## VhaAC39-1, V-type proton ATPase subunit d 1 in Drosophila melanogaster

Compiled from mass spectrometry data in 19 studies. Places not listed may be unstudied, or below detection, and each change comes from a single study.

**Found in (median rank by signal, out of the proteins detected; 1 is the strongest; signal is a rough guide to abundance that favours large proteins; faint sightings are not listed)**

• head; #400 of 4600 (4 studies, 100 to 770)
• midgut; #240 of 1400 (3 studies, 190 to 560)
• female reproductive tract; #260 of 1700 (1 study)
• trachea; #200 of 700 (1 study)
• S2R+ cells; #710 of 4200 (1 study)
• flight muscle; #530 of 2200 (1 study)
• whole body; #760 of 3100 (3 studies, 580 to 860)
• prepupa; #1700 of 6900 (1 study)
• larva; #1600 of 5100 (2 studies)
• male accessory gland; #930 of 1500 (1 study)
• testis; #2100 of 5700 (1 study)

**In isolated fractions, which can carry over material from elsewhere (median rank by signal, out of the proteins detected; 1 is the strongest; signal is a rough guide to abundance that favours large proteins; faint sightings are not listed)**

• S2 cells, lipid droplets; #480 of 4100 (1 study)
• L2-4 cells, membranes; #700 of 3900 (1 study)
• L2-4 cells, final pellet; #720 of 3300 (1 study)
• brain, mitochondria; #570 of 2000 (1 study)
• L2-4 cells, cytoplasm; #890 of 3300 (1 study)
• Kc167 cells, nucleus; #940 of 3600 (1 study)
• L2-4 cells, soluble nuclear extract; #1100 of 3800 (1 study)

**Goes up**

• POLγ exonuclease-deficient mtDNA mutator vs tamas wild-type control, in fat body of third instar Drosophila melanogaster larvae: 1.6× (n=4)